== CPNE1 (Copine-1), Bos taurus ==

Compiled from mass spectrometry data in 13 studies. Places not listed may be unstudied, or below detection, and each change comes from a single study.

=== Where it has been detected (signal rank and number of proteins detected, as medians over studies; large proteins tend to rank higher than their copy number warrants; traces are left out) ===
- granulosa cells [#770 of 4100 (1 study)]
- milk somatic cells [#610 of 1500 (1 study)]
- rumen epithelium [#1000 of 3000 (1 study)]
- anterior pituitary [#1200 of 3800 (1 study)]
- blastocyst [#980 of 2200 (2 studies, 880 to 1100)]
- MDBK cells (Bos taurus with Caprine alphaherpesvirus 1) [#1500 of 3100 (1 study)]
- arcuate nucleus [#1700 of 4300 (1 study)]
- MDBK cells [#1500 of 3100 (1 study)]
- myoblasts [#2000 of 4800 (1 study)]
- kidney [#2300 of 5200 (1 study)]
- testis [#2800 of 4400 (1 study)]

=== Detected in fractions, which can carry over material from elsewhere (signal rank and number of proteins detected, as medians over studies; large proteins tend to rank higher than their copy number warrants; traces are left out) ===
- rod outer segments, membranes [#680 of 2900 (1 study)]
- ovarian cortex, decellularized extracellular matrix [#550 of 1900 (1 study)]
- ovarian medulla, decellularized extracellular matrix [#630 of 2200 (1 study)]

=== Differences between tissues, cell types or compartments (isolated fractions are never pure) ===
- endometrium vs oviduct [Bos taurus decellularized extracellular matrix]: 1.5× higher (n=10)